# Rattus norvegicus Pbrm1, Polybromo 1 [D3ZT52]

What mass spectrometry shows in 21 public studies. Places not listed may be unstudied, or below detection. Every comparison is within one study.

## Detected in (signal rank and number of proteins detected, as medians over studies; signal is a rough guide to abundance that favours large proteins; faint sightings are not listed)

- R28 cells	no. 370 of 4200 (1 study)
- heart primordium	no. 870 of 7200 (1 study)
- primitive heart tube	no. 1100 of 7100 (1 study)
- medial amygdala	no. 1300 of 4500 (1 study)
- thymus	no. 1200 of 3800 (1 study)
- neurointermediate lobe of pituitary	no. 2100 of 7400 (2 studies, 1200 to 3000)
- INS-1 cells	no. 2100 of 5000 (1 study)
- INS-1E cells	no. 3100 of 10000 (1 study)
- astrocytes	no. 2000 of 3700 (1 study)
- atrial cardiomyocytes	no. 2400 of 4400 (1 study)
- heart	no. 3100 of 6700 (1 study)
- brain	no. 2500 of 3900 (1 study)
- cortical neurons	no. 2800 of 4700 (1 study)
- cardiomyocytes	no. 3200 of 5500 (1 study)
- NR8383 cells	no. 3600 of 6000 (1 study)
- kidney	no. 4200 of 7600 (2 studies, 3900 to 4500)
- bone marrow mesenchymal stromal cells	no. 4200 of 7300 (1 study)

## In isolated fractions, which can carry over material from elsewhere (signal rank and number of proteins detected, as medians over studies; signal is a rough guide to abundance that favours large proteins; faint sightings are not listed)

- INS-1E cells, nucleus	no. 1200 of 9300 (1 study)
- L6 myoblasts, membranes	no. 1200 of 6200 (1 study)
- INS-1E cells, membranes	no. 2300 of 9300 (1 study)

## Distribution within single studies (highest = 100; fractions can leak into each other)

- fractions of INS-1E cells: nucleus 100, membranes 29, whole 20, cytoplasm 2

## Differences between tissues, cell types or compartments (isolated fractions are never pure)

- defect callus with scaffold vs contralateral bone, diabetic rats, 21 days [femoral bone tissue of rats]: 1.8-fold lower (n=4)
- cytoplasm vs total lysate [Rattus norvegicus INS-1E cells]: 20-fold lower (n=3)
- nucleus vs total lysate [Rattus norvegicus INS-1E cells]: 4.7-fold higher (n=3)

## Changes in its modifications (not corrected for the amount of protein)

- S31 phosphorylation (D3ZT52): hyperosmotic stress vs untreated [differentiated rat L6 myotubes]: 9.6-fold higher (n=3)
- S35 phosphorylation (D3ZT52): hyperosmotic stress vs untreated [differentiated rat L6 myotubes]: 2.7-fold lower (n=3)
- S985 phosphorylation (D3ZT52): thapsigargin vs untreated [differentiated rat L6 myotubes]: 2-fold higher (n=4)